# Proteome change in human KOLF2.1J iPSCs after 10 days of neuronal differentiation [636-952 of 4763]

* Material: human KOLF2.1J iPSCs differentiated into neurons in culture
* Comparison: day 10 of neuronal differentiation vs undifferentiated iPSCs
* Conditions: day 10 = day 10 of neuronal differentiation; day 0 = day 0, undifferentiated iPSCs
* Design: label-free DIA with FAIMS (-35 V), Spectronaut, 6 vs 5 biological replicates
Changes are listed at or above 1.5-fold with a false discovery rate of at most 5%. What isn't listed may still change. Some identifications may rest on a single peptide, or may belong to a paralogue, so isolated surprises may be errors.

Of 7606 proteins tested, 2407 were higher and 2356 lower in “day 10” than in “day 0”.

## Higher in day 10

| symbol | protein id | name | factor | replicates agreeing |
| --- | --- | --- | --- | --- |
| MAPRE3 | Q9UPY8 | Microtubule-associated protein RP/EB family member 3 | 20x | 6/6 |
| YWHAG | P61981 | 14-3-3 protein gamma | 20x | 6/6 |
| MAP1B | P46821 | Microtubule-associated protein 1B | 20x | 6/6 |
| TMEM35A | Q53FP2 | Novel acetylcholine receptor chaperone | 19x | 6/6 |
| CCDC167 | Q9P0B6 | Coiled-coil domain-containing protein 167 | 19x | 6/6 |
| SIRT2 | Q8IXJ6 | NAD-dependent protein deacetylase sirtuin-2 | 19x | 6/6 |
| CCDC14 | Q49A88 | Coiled-coil domain-containing protein 14 | 19x | 6/6 |
| ACAP3 | Q96P50 | Arf-GAP with coiled-coil, ANK repeat and PH domain-containing protein 3 | 19x | 6/6 |
| GDI1 | P31150 | Rab GDP dissociation inhibitor alpha | 19x | 6/6 |
| PAK3 | O75914 | Serine/threonine-protein kinase PAK 3 | 19x | 6/6 |
| TTLL7 | Q6ZT98 | Tubulin polyglutamylase TTLL7 | 19x | 6/6 |
| RET | P07949 | Proto-oncogene tyrosine-protein kinase receptor Ret | 18x | 6/6 |
| DNM1 | Q05193 | Dynamin-1 | 18x | 6/6 |
| FBXL16 | Q8N461 | F-box/LRR-repeat protein 16 | 18x | 6/6 |
| NRG1 | A0A494C043 | Pro-neuregulin-1, membrane-bound isoform | 18x | 6/6 |
| SPTBN2 | O15020 | Spectrin beta chain, non-erythrocytic 2 | 18x | 6/6 |
| AFAP1 | Q8N556 | Actin filament-associated protein 1 | 18x | 6/6 |
| DPP6 | E9PDL2 | A-type potassium channel modulatory protein DPP6 | 18x | 6/6 |
| NPTX1 | Q15818 | Neuronal pentraxin-1 | 18x | 6/6 |
| ITGB4 | P16144 | Integrin beta-4 | 18x | 4/4 |
| MAST1 | Q9Y2H9 | Microtubule-associated serine/threonine-protein kinase 1 | 17x | 6/6 |
| SERPINI1 | Q99574 | Neuroserpin | 17x | 6/6 |
| EPHB2 | P29323 | Ephrin type-B receptor 2 | 17x | 6/6 |
| KIRREL2 | Q6UWL6 | Kin of IRRE-like protein 2 | 17x | 6/6 |
| SEPTIN3 | Q9UH03 | Neuronal-specific septin-3 | 17x | 6/6 |
| HRC | P23327 | Sarcoplasmic reticulum histidine-rich calcium-binding protein | 17x | 6/6 |
| SYT1 | P21579 | Synaptotagmin-1 | 17x | 6/6 |
| KAZN | Q674X7 | Kazrin | 16x | 6/6 |
| TMEFF1 | Q8IYR6 | Tomoregulin-1 | 16x | 6/6 |
| SNX30 | Q5VWJ9 | Sorting nexin-30 | 16x | 6/6 |
| PPFIA3 | O75145 | Liprin-alpha-3 | 16x | 6/6 |
| CELSR3 | Q9NYQ7 | Cadherin EGF LAG seven-pass G-type receptor 3 | 16x | 6/6 |
| MYO5A | Q9Y4I1 | Unconventional myosin-Va | 16x | 6/6 |
| EPHB1 | P54762 | Ephrin type-B receptor 1 | 16x | 6/6 |
| MAP1LC3B2/MAP1LC3B | A6NCE7 | Microtubule-associated protein 1 light chain 3 beta 2 | 16x | 6/6 |
| RBP1 | P09455 | Retinol-binding protein 1 | 16x | 6/6 |
| HPCA | P84074 | Neuron-specific calcium-binding protein hippocalcin | 16x | 6/6 |
| ROBO2 | Q9HCK4 | Roundabout homolog 2 | 15x | 6/6 |
| MAP3K12 | Q12852 | Mitogen-activated protein kinase kinase kinase 12 | 15x | 6/6 |
| KIF21B | O75037 | Kinesin-like protein KIF21B | 15x | 6/6 |
| KALRN | O60229 | Kalirin | 15x | 6/6 |
| CLIP3 | Q96DZ5 | CAP-Gly domain-containing linker protein 3 | 15x | 6/6 |
| NDRG1 | Q92597 | Protein NDRG1 | 15x | 6/6 |
| HECA | Q9UBI9 | Headcase protein homolog | 15x | 6/6 |
| ARHGAP27 | Q6ZUM4 | Rho GTPase-activating protein 27 | 15x | 5/5 |
| RGS10 | O43665 | Regulator of G-protein signaling 10 | 15x | 6/6 |
| ENDOD1 | O94919 | Endonuclease domain-containing 1 protein | 15x | 6/6 |
| STXBP1 | P61764 | Syntaxin-binding protein 1 | 15x | 6/6 |
| TSPAN18 | Q96SJ8 | Tetraspanin-18 | 15x | 6/6 |
| PGAP1 | Q75T13 | GPI inositol-deacylase | 14x | 6/6 |
| RAB3A | P20336 | Ras-related protein Rab-3A | 14x | 6/6 |
| HID1 | Q8IV36 | Protein HID1 | 14x | 6/6 |
| HECTD4 | J3KPF0 | HECT domain E3 ubiquitin protein ligase 4 | 14x | 6/6 |
| TJAP1 | Q5JTD0 | Tight junction-associated protein 1 | 14x | 6/6 |
| MAN2B2 | Q9Y2E5 | Epididymis-specific alpha-mannosidase | 14x | 6/6 |
| CRMP1 | Q14194 | Dihydropyrimidinase-related protein 1 | 14x | 6/6 |
| SLC8A2 | Q9UPR5 | Sodium/calcium exchanger 2 | 14x | 6/6 |
| NEGR1 | Q7Z3B1 | Neuronal growth regulator 1 | 14x | 6/6 |
| PAK5 | Q9P286 | Serine/threonine-protein kinase PAK 5 | 13x | 6/6 |
| NOVA1 | P51513 | RNA-binding protein Nova-1 | 13x | 6/6 |
| POLE2 | P56282 | DNA polymerase epsilon subunit 2 | 13x | 5/5 |
| RAI1 | Q7Z5J4 | Retinoic acid-induced protein 1 | 13x | 6/6 |
| CACHD1 | Q5VU97 | VWFA and cache domain-containing protein 1 | 13x | 4/4 |
| ABHD6 | Q9BV23 | Monoacylglycerol lipase ABHD6 | 13x | 6/6 |
| PPM1E | Q8WY54 | Protein phosphatase 1E | 13x | 6/6 |
| HSPA12A | O43301 | Heat shock 70 kDa protein 12A | 13x | 6/6 |
| IGFBPL1 | Q8WX77 | Insulin-like growth factor-binding protein-like 1 | 13x | 6/6 |
| RAPH1 | Q70E73 | Ras-associated and pleckstrin homology domains-containing protein 1 | 13x | 6/6 |
| GNG8 | Q9UK08 | Guanine nucleotide-binding protein G(I)/G(S)/G(O) subunit gamma-8 | 12x | 6/6 |
| PLPPR3 | Q6T4P5 | Phospholipid phosphatase-related protein type 3 | 12x | 6/6 |
| SNAP91 | O60641 | Clathrin coat assembly protein AP180 | 12x | 6/6 |
| INHBE | P58166 | Inhibin beta E chain | 12x | 6/6 |
| GNG2 | P59768 | Guanine nucleotide-binding protein G(I)/G(S)/G(O) subunit gamma-2 | 12x | 6/6 |
| FAM210B | Q96KR6 | Protein FAM210B, mitochondrial | 12x | 5/5 |
| BTBD17 | A6NE02 | BTB/POZ domain-containing protein 17 | 12x | 6/6 |
| CLIP2 | Q9UDT6 | CAP-Gly domain-containing linker protein 2 | 12x | 6/6 |
| PDE4B | Q07343 | 3',5'-cyclic-AMP phosphodiesterase 4B | 12x | 6/6 |
| LLGL2 | Q6P1M3 | LLGL scribble cell polarity complex component 2 | 12x | 6/6 |
| STX12 | Q86Y82 | Syntaxin-12 | 12x | 6/6 |
| GDPD1 | Q8N9F7 | Lysophospholipase D GDPD1 | 12x | 6/6 |
| CKB | P12277 | Creatine kinase B-type | 12x | 6/6 |
| ENO2 | P09104 | Gamma-enolase | 12x | 6/6 |
| TRIM3 | O75382 | Tripartite motif-containing protein 3 | 12x | 6/6 |
| MVP | Q14764 | Major vault protein | 12x | 6/6 |
| RIMS3 | Q9UJD0 | Regulating synaptic membrane exocytosis protein 3 | 12x | 6/6 |
| TECPR1 | Q7Z6L1 | Tectonin beta-propeller repeat-containing protein 1 | 12x | 6/6 |
| DOCK11 | Q5JSL3 | Dedicator of cytokinesis protein 11 | 12x | 6/6 |
| ITGA7 | Q13683 | Integrin alpha-7 | 11x | 6/6 |
| LRIF1 | Q5T3J3 | Ligand-dependent nuclear receptor-interacting factor 1 | 11x | 6/6 |
| CACNA2D1 | P54289 | Voltage-dependent calcium channel subunit alpha-2/delta-1 | 11x | 6/6 |
| CADM3 | Q8N126 | Cell adhesion molecule 3 | 11x | 6/6 |
| RAB6B | Q9NRW1 | Ras-related protein Rab-6B | 11x | 6/6 |
| ABCA3 | Q99758 | Phospholipid-transporting ATPase ABCA3 | 11x | 6/6 |
| HERC1 | H0YLG2 | HECT and RLD domain containing E3 ubiquitin protein ligase family member 1 | 11x | 6/6 |
| DDAH2 | O95865 | Putative hydrolase DDAH2 | 11x | 6/6 |
| RADIL | Q96JH8 | Ras-associating and dilute domain-containing protein | 11x | 6/6 |
| TTYH2 | Q9BSA4 | Protein tweety homolog 2 | 11x | 6/6 |
| ALDH1L2 | Q3SY69 | Mitochondrial 10-formyltetrahydrofolate dehydrogenase | 11x | 6/6 |
| PREX1 | Q8TCU6 | Phosphatidylinositol 3,4,5-trisphosphate-dependent Rac exchanger 1 protein | 11x | 6/6 |
| KBTBD11 | O94819 | Kelch repeat and BTB domain-containing protein 11 | 11x | 6/6 |
| ANTXR2 | P58335 | Anthrax toxin receptor 2 | 11x | 6/6 |
| TBC1D19 | Q8N5T2 | TBC1 domain family member 19 | 11x | 6/6 |
| PLXNA1 | Q9UIW2 | Plexin-A1 | 11x | 6/6 |
| GLIPR2 | Q9H4G4 | Golgi-associated plant pathogenesis-related protein 1 | 11x | 6/6 |
| IGSF3 | O75054 | Immunoglobulin superfamily member 3 | 11x | 6/6 |
| DLGAP3 | O95886 | Disks large-associated protein 3 | 11x | 6/6 |
| TMEM198 | Q66K66 | Transmembrane protein 198 | 11x | 6/6 |
| NPR2 | P20594 | Atrial natriuretic peptide receptor 2 | 11x | 6/6 |
| ANKRD13A | Q8IZ07 | Ankyrin repeat domain-containing protein 13A | 11x | 6/6 |
| AGPAT1 | Q99943 | 1-acyl-sn-glycerol-3-phosphate acyltransferase alpha | 11x | 6/6 |
| GAREM2 | Q75VX8 | GRB2-associated and regulator of MAPK protein 2 | 11x | 6/6 |
| TBC1D24 | Q9ULP9 | TBC1 domain family member 24 | 11x | 6/6 |
| SFXN3 | Q9BWM7 | Sideroflexin-3 | 11x | 6/6 |
| AP3B2 | Q13367 | AP-3 complex subunit beta-2 | 10x | 6/6 |
| MACROH2A2 | Q9P0M6 | Core histone macro-H2A.2 | 10x | 6/6 |
| TRIM2 | Q9C040 | Tripartite motif-containing protein 2 | 10x | 6/6 |
| ONECUT3 | O60422 | One cut domain family member 3 | 10x | 6/6 |
| PAM16 | A0A0A6YYL4 | Coronin | 10x | 6/6 |
| SYT11 | Q9BT88 | Synaptotagmin-11 | 10x | 6/6 |
| SNPH | O15079 | Syntaphilin | 10x | 6/6 |
| RBMS3 | Q6XE24 | RNA-binding motif, single-stranded-interacting protein 3 | 10x | 6/6 |
| HECW2 | Q9P2P5 | E3 ubiquitin-protein ligase HECW2 | 10x | 6/6 |
| TPD52L2 | A0A087WYR3 | TPD52 like 2 | 10x | 6/6 |
| MAPK12 | P53778 | Mitogen-activated protein kinase 12 | 10x | 6/6 |
| HP1BP3 | Q5SSJ5 | Heterochromatin protein 1-binding protein 3 | 10x | 6/6 |
| CDC42EP4 | Q9H3Q1 | Cdc42 effector protein 4 | 9.8x | 6/6 |
| CRACD | Q6ZU35 | Capping protein-inhibiting regulator of actin dynamics | 9.8x | 6/6 |
| CBX8 | Q9HC52 | Chromobox protein homolog 8 | 9.8x | 6/6 |
| FLNC | Q14315 | Filamin-C | 9.7x | 6/6 |
| CORO2B | Q9UQ03 | Coronin-2B | 9.7x | 6/6 |
| SH3PXD2A | Q5TCZ1 | SH3 and PX domain-containing protein 2A | 9.7x | 6/6 |
| ZEB2 | O60315 | Zinc finger E-box-binding homeobox 2 | 9.6x | 6/6 |
| NCAM2 | O15394 | Neural cell adhesion molecule 2 | 9.5x | 6/6 |
| EFNB2 | P52799 | Ephrin-B2 | 9.4x | 6/6 |
| CASKIN1 | Q8WXD9 | Caskin-1 | 9.4x | 6/6 |
| SCRN1 | Q12765 | Secernin-1 | 9.3x | 6/6 |
| DIP2C | Q9Y2E4 | Disco-interacting protein 2 homolog C | 9.3x | 6/6 |
| PPP1R14A | Q96A00 | Protein phosphatase 1 regulatory subunit 14A | 9.2x | 6/6 |
| PCBP3 | P57721 | Poly(rC)-binding protein 3 | 9.2x | 6/6 |
| ZKSCAN1 | P17029 | Zinc finger protein with KRAB and SCAN domains 1 | 9.2x | 6/6 |
| NRXN1 | Q9ULB1 | Neurexin-1 | 9.2x | 6/6 |
| LRFN3 | Q9BTN0 | Leucine-rich repeat and fibronectin type-III domain-containing protein 3 | 9.1x | 6/6 |
| PTPRD | P23468 | Receptor-type tyrosine-protein phosphatase delta | 9.1x | 6/6 |
| FITM2 | Q8N6M3 | Acyl-coenzyme A diphosphatase FITM2 | 9.1x | 6/6 |
| VPS37D | Q86XT2 | Vacuolar protein sorting-associated protein 37D | 9.1x | 5/5 |
| MPP2 | Q14168 | MAGUK p55 subfamily member 2 | 9.1x | 6/6 |
| TRIM36 | Q9NQ86 | E3 ubiquitin-protein ligase TRIM36 | 9.1x | 6/6 |

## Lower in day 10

| gene name | accession | name | factor | replicates agreeing |
| --- | --- | --- | --- | --- |
| KIF11 | P52732 | Kinesin-like protein KIF11 | 8.8x | 5/5 |
| FGFR2 | P21802 | Fibroblast growth factor receptor 2 | 8.8x | 5/5 |
| IFRD2 | Q12894 | Interferon-related developmental regulator 2 | 8.8x | 2/2 |
| NASP | P49321 | Nuclear autoantigenic sperm protein | 8.8x | 6/6 |
| RTEL1 | Q9NZ71 | Regulator of telomere elongation helicase 1 | 8.7x | 4/4 |
| MYO1E | Q12965 | Unconventional myosin-Ie | 8.7x | 6/6 |
| CDCA8 | Q53HL2 | Borealin | 8.6x | 6/6 |
| LRIG1 | Q96JA1 | Leucine-rich repeats and immunoglobulin-like domains protein 1 | 8.6x | 6/6 |
| KIF15 | Q9NS87 | Kinesin-like protein KIF15 | 8.4x | 6/6 |
| LARP4 | Q71RC2 | La-related protein 4 | 8.4x | 6/6 |
| NHERF1 | O14745 | Na(+)/H(+) exchange regulatory cofactor NHE-RF1 | 8.3x | 6/6 |
| CDCA2 | Q69YH5 | Cell division cycle-associated protein 2 | 8.3x | 6/6 |
| GPX8 | Q8TED1 | Probable glutathione peroxidase 8 | 8.3x | 6/6 |
| TONSL | Q96HA7 | Tonsoku-like protein | 8.3x | 5/5 |
| CDK4 | P11802 | Cyclin-dependent kinase 4 | 8.3x | 6/6 |
| CCDC59 | Q9P031 | Thyroid transcription factor 1-associated protein 26 | 8.2x | 4/4 |
| CHPT1 | Q8WUD6 | Cholinephosphotransferase 1 | 8.2x | 3/3 |
| ASPM | Q8IZT6 | Abnormal spindle-like microcephaly-associated protein | 8.2x | 4/4 |
| CHEK2 | O96017 | Serine/threonine-protein kinase Chk2 | 8.2x | 6/6 |
| STAT3 | P40763 | Signal transducer and activator of transcription 3 | 8.1x | 6/6 |
| CRTAP | O75718 | Cartilage-associated protein | 8x | 4/4 |
| HOOK1 | Q9UJC3 | Protein Hook homolog 1 | 8x | 3/3 |
| LAMB1 | P07942 | Laminin subunit beta-1 | 8x | 6/6 |
| ADNP2 | Q6IQ32 | Activity-dependent neuroprotector homeobox protein 2 | 7.9x | 4/4 |
| BBS4 | Q96RK4 | BBSome complex member BBS4 | 7.9x | 3/3 |
| KNOP1 | Q1ED39 | Lysine-rich nucleolar protein 1 | 7.9x | 6/6 |
| AGTRAP | Q6RW13 | Type-1 angiotensin II receptor-associated protein | 7.9x | 5/5 |
| MUC19 | Q7Z5P9 | Mucin-19 | 7.9x | 5/5 |
| KIF4A | O95239 | Chromosome-associated kinesin KIF4A | 7.9x | 6/6 |
| SYPL1 | Q16563 | Synaptophysin-like protein 1 | 7.9x | 4/4 |
| WDR75 | Q8IWA0 | WD repeat-containing protein 75 | 7.7x | 5/5 |
| PRDM14 | Q9GZV8 | PR domain zinc finger protein 14 | 7.7x | 4/4 |
| IQGAP2 | Q13576 | Ras GTPase-activating-like protein IQGAP2 | 7.7x | 6/6 |
| KPNA2 | P52292 | Importin subunit alpha-1 | 7.6x | 6/6 |
| ZIC2 | O95409 | Zinc finger protein ZIC 2 | 7.6x | 5/5 |
| CDK2 | P24941 | Cyclin-dependent kinase 2 | 7.5x | 6/6 |
| LIN28A | Q9H9Z2 | Protein lin-28 homolog A | 7.5x | 6/6 |
| FHL2 | Q14192 | Four and a half LIM domains protein 2 | 7.5x | 6/6 |
| CHTF18 | Q8WVB6 | Chromosome transmission fidelity protein 18 homolog | 7.5x | 6/6 |
| MUTYH | Q9UIF7 | Adenine DNA glycosylase | 7.4x | 4/4 |
| KNTC1 | P50748 | Kinetochore-associated protein 1 | 7.4x | 5/5 |
| FGFBP3 | Q8TAT2 | Fibroblast growth factor-binding protein 3 | 7.4x | 6/6 |
| CEP131 | Q9UPN4 | Centrosomal protein of 131 kDa | 7.4x | 6/6 |
| POLE | Q07864 | DNA polymerase epsilon catalytic subunit A | 7.3x | 6/6 |
| SPTY2D1 | Q68D10 | Protein SPT2 homolog | 7.3x | 2/2 |
| FAM111B | Q6SJ93 | Serine protease FAM111B | 7.3x | 3/3 |
| HSD11B2 | P80365 | 11-beta-hydroxysteroid dehydrogenase type 2 | 7.2x | 4/4 |
| LUZP1 | Q86V48 | Leucine zipper protein 1 | 7.2x | 6/6 |
| ATR | Q13535 | Serine/threonine-protein kinase ATR | 7.2x | 5/5 |
| MTA3 | Q9BTC8 | Metastasis-associated protein MTA3 | 7.2x | 6/6 |
| HYPK | Q9NX55 | Huntingtin-interacting protein K | 7.2x | 3/3 |
| ZWILCH | Q9H900 | Protein zwilch homolog | 7.2x | 6/6 |
| LAMB2 | P55268 | Laminin subunit beta-2 | 7.2x | 4/4 |
| KLF16 | Q9BXK1 | Krueppel-like factor 16 | 7.2x | 4/4 |
| SOX13 | Q9UN79 | Transcription factor SOX-13 | 7.1x | 6/6 |
| POLD1 | P28340 | DNA polymerase delta catalytic subunit | 7.1x | 6/6 |
| SERPINH1 | P50454 | Serpin H1 | 7.1x | 6/6 |
| MYSM1 | Q5VVJ2 | Deubiquitinase MYSM1 | 7x | 4/4 |
| PYCARD | Q9ULZ3 | Apoptosis-associated speck-like protein containing a CARD | 7x | 2/2 |
| ARHGEF10 | O15013 | Rho guanine nucleotide exchange factor 10 | 7x | 6/6 |
| METTL16 | Q86W50 | RNA N(6)-adenosine-methyltransferase METTL16 | 7x | 6/6 |
| UBXN8 | O00124 | UBX domain-containing protein 8 | 7x | 5/5 |
| CDC6 | Q99741 | Cell division control protein 6 homolog | 7x | 2/2 |
| PINX1 | Q96BK5 | PIN2/TERF1-interacting telomerase inhibitor 1 | 7x | 6/6 |
| PLTP | P55058 | Phospholipid transfer protein | 6.9x | 4/4 |
| ZCCHC9 | Q8N567 | Zinc finger CCHC domain-containing protein 9 | 6.9x | 4/4 |
| CARMIL1 | Q5VZK9 | F-actin-uncapping protein LRRC16A | 6.8x | 6/6 |
| KIF23 | Q02241 | Kinesin-like protein KIF23 | 6.8x | 3/3 |
| MCMBP | Q9BTE3 | Mini-chromosome maintenance complex-binding protein | 6.8x | 6/6 |
| EIF2AK4 | Q9P2K8 | eIF-2-alpha kinase GCN2 | 6.8x | 6/6 |
| JADE3 | Q92613 | Protein Jade-3 | 6.7x | 6/6 |
| PPP2R5A | Q15172 | Serine/threonine-protein phosphatase 2A 56 kDa regulatory subunit alpha isoform | 6.7x | 4/4 |
| PDLIM5 | Q96HC4 | PDZ and LIM domain protein 5 | 6.7x | 6/6 |
| TTC38 | Q5R3I4 | Tetratricopeptide repeat protein 38 | 6.7x | 2/2 |
| RAVER1 | A0A087WZ13 | Ribonucleoprotein PTB-binding 1 | 6.7x | 6/6 |
| TPST2 | O60704 | Protein-tyrosine sulfotransferase 2 | 6.6x | 2/2 |
| CDH3 | P22223 | Cadherin-3 | 6.6x | 3/3 |
| ESF1 | Q9H501 | ESF1 homolog | 6.6x | 5/5 |
| USP28 | Q96RU2 | Ubiquitin carboxyl-terminal hydrolase 28 | 6.6x | 2/2 |
| SFRP1 | Q8N474 | Secreted frizzled-related protein 1 | 6.6x | 6/6 |
| SPARC | P09486 | SPARC | 6.6x | 4/4 |
| INTS9 | Q9NV88 | Integrator complex subunit 9 | 6.6x | 4/4 |
| INPP5B | P32019 | Type II inositol 1,4,5-trisphosphate 5-phosphatase | 6.6x | 3/3 |
| FTH1 | P02794 | Ferritin heavy chain | 6.6x | 6/6 |
| ZNF121 | P58317 | Zinc finger protein 121 | 6.5x | 5/5 |
| AHNAK | Q09666 | Neuroblast differentiation-associated protein AHNAK | 6.5x | 6/6 |
| TET1 | Q8NFU7 | Methylcytosine dioxygenase TET1 | 6.5x | 3/3 |
| DTL | Q9NZJ0 | Denticleless protein homolog | 6.5x | 2/2 |
| FLNA | P21333 | Filamin-A | 6.5x | 6/6 |
| TIMELESS | Q9UNS1 | Protein timeless homolog | 6.5x | 3/3 |
| SMIM26 | A0A096LP01 | Small integral membrane protein 26 | 6.5x | 4/4 |
| MAP7D3 | Q8IWC1 | MAP7 domain-containing protein 3 | 6.5x | 6/6 |
| FREM2 | Q5SZK8 | FRAS1-related extracellular matrix protein 2 | 6.5x | 5/5 |
| PIR | O00625 | Pirin | 6.5x | 6/6 |
| THEMIS2 | Q5TEJ8 | Protein THEMIS2 | 6.5x | 5/5 |
| CA14 | Q9ULX7 | Carbonic anhydrase 14 | 6.4x | 2/2 |
| VIL1 | P09327 | Villin-1 | 6.4x | 2/2 |
| GULP1 | Q9UBP9 | PTB domain-containing engulfment adapter protein 1 | 6.4x | 6/6 |
| CGN | Q9P2M7 | Cingulin | 6.4x | 6/6 |
| HAT1 | O14929 | Histone acetyltransferase type B catalytic subunit | 6.4x | 6/6 |
| LCP1 | P13796 | Plastin-2 | 6.3x | 2/2 |
| ACO1 | P21399 | Cytoplasmic aconitate hydratase | 6.3x | 6/6 |
| CHRNB2 | P17787 | Neuronal acetylcholine receptor subunit beta-2 | 6.3x | 6/6 |
| ZC3H15 | Q8WU90 | Zinc finger CCCH domain-containing protein 15 | 6.3x | 5/5 |
| ANOS1 | P23352 | Anosmin-1 | 6.3x | 6/6 |
| ANXA3 | P12429 | Annexin A3 | 6.2x | 6/6 |
| ORC6 | Q9Y5N6 | Origin recognition complex subunit 6 | 6.2x | 2/2 |
| EHD4 | Q9H223 | EH domain-containing protein 4 | 6.2x | 6/6 |
| ZNHIT3 | Q15649 | Zinc finger HIT domain-containing protein 3 | 6.1x | 6/6 |
| DNMT1 | P26358 | DNA (cytosine-5)-methyltransferase 1 | 6.1x | 6/6 |
| PRC1 | O43663 | Protein regulator of cytokinesis 1 | 6.1x | 6/6 |
| TRIM11 | Q96F44 | E3 ubiquitin-protein ligase TRIM11 | 6.1x | 4/4 |
| BRMS1 | Q9HCU9 | Breast cancer metastasis-suppressor 1 | 6.1x | 4/4 |
| POT1 | Q9NUX5 | Protection of telomeres protein 1 | 6.1x | 4/4 |
| RIOX2 | Q8IUF8 | Ribosomal oxygenase 2 | 6.1x | 6/6 |
| CCDC88B | A6NC98 | Coiled-coil domain-containing protein 88B | 6.1x | 5/5 |
| RNF213 | Q63HN8 | E3 ubiquitin-protein ligase RNF213 | 6.1x | 6/6 |
| HACL1 | Q9UJ83 | 2-hydroxyacyl-CoA lyase 1 | 6.1x | 5/5 |
| POLD2 | P49005 | DNA polymerase delta subunit 2 | 6x | 6/6 |
| PTPN6 | P29350 | Tyrosine-protein phosphatase non-receptor type 6 | 6x | 4/4 |
| SPDL1 | Q96EA4 | Protein Spindly | 6x | 3/3 |
| KCT2 | Q8NC54 | Keratinocyte-associated transmembrane protein 2 | 6x | 5/5 |
| MSH2 | P43246 | DNA mismatch repair protein Msh2 | 6x | 6/6 |
| DDX21 | Q9NR30 | Nucleolar RNA helicase 2 | 6x | 6/6 |
| ANXA4 | P09525 | Annexin A4 | 6x | 4/4 |
| PUS7L | Q9H0K6 | Pseudouridylate synthase PUS7L | 6x | 6/6 |
| TSR2 | Q969E8 | Pre-rRNA-processing protein TSR2 homolog | 6x | 2/2 |
| SMC4 | Q9NTJ3 | Structural maintenance of chromosomes protein 4 | 5.9x | 6/6 |
| SLC12A4 | Q9UP95 | Solute carrier family 12 member 4 | 5.9x | 4/4 |
| PALS2 | Q9NZW5 | Protein PALS2 | 5.9x | 6/6 |
| RIPK2 | O43353 | Receptor-interacting serine/threonine-protein kinase 2 | 5.9x | 3/3 |
| TRHDE | Q9UKU6 | Thyrotropin-releasing hormone-degrading ectoenzyme | 5.9x | 6/6 |
| SRF | P11831 | Serum response factor | 5.9x | 2/2 |
| RFC1 | P35251 | Replication factor C subunit 1 | 5.9x | 6/6 |
| RRM2 | P31350 | Ribonucleoside-diphosphate reductase subunit M2 | 5.8x | 6/6 |
| TSR1 | Q2NL82 | Pre-rRNA-processing protein TSR1 homolog | 5.8x | 6/6 |
| FKBP10 | Q96AY3 | Peptidyl-prolyl cis-trans isomerase FKBP10 | 5.8x | 6/6 |
| MBD4 | O95243 | Methyl-CpG-binding domain protein 4 | 5.8x | 2/2 |
| KCTD1 | Q719H9 | BTB/POZ domain-containing protein KCTD1 | 5.8x | 4/4 |
| PRKCZ | Q05513 | Protein kinase C zeta type | 5.8x | 4/4 |
| DUT | P33316 | Deoxyuridine 5'-triphosphate nucleotidohydrolase, mitochondrial | 5.8x | 6/6 |
| TRIP13 | Q15645 | Pachytene checkpoint protein 2 homolog | 5.8x | 6/6 |
| POLE3 | Q9NRF9 | DNA polymerase epsilon subunit 3 | 5.7x | 6/6 |
| SBNO1 | A3KN83 | Protein strawberry notch homolog 1 | 5.7x | 6/6 |
| IPO4 | Q8TEX9 | Importin-4 | 5.7x | 6/6 |
| DNAAF5 | Q86Y56 | Dynein axonemal assembly factor 5 | 5.7x | 6/6 |
| ZBTB9 | Q96C00 | Zinc finger and BTB domain-containing protein 9 | 5.7x | 6/6 |
| VCAN | P13611 | Versican core protein | 5.7x | 6/6 |

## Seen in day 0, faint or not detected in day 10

| gene | accession | protein | replicates detected |
| --- | --- | --- | --- |
| DSC2 | Q02487 | Desmocollin-2 | 5/5 |
| RAB3D | O95716 | Ras-related protein Rab-3D | 5/5 |
| ERVH48-1 | M5A8F1 | Suppressyn | 5/5 |
| PRSS8 | Q16651 | Prostasin | 5/5 |
| ELL | P55199 | RNA polymerase II elongation factor ELL | 5/5 |
| RHBDF2 | K7EIY3 | Rhomboid 5 homolog 2 | 5/5 |
| CPXM2 | Q8N436 | Inactive carboxypeptidase-like protein X2 | 5/5 |
| CHST7 | Q9NS84 | Carbohydrate sulfotransferase 7 | 5/5 |
| ZNF625 | Q96I27 | Zinc finger protein 625 | 5/5 |
| TMEM51 | Q9NW97 | Transmembrane protein 51 | 5/5 |
| TLK1 | Q9UKI8 | Serine/threonine-protein kinase tousled-like 1 | 5/5 |
| PODXL | O00592 | Podocalyxin | 5/5 |
| ANXA1 | P04083 | Annexin A1 | 5/5 |
| RAD51AP1 | Q96B01 | RAD51-associated protein 1 | 5/5 |
| ACAP1 | Q15027 | Arf-GAP with coiled-coil, ANK repeat and PH domain-containing protein 1 | 5/5 |
| ELP4 | Q96EB1 | Elongator complex protein 4 | 5/5 |
| MFSD8 | A0A286YER2 | Major facilitator superfamily domain containing 8 | 5/5 |
| CARD10 | Q9BWT7 | Caspase recruitment domain-containing protein 10 | 5/5 |
| ETV4 | P43268 | ETS translocation variant 4 | 5/5 |
| NTHL1 | P78549 | Endonuclease III-like protein 1 | 5/5 |
| CDT1 | Q9H211 | DNA replication factor Cdt1 | 5/5 |
| RBPMS2 | Q6ZRY4 | RNA-binding protein with multiple splicing 2 | 5/5 |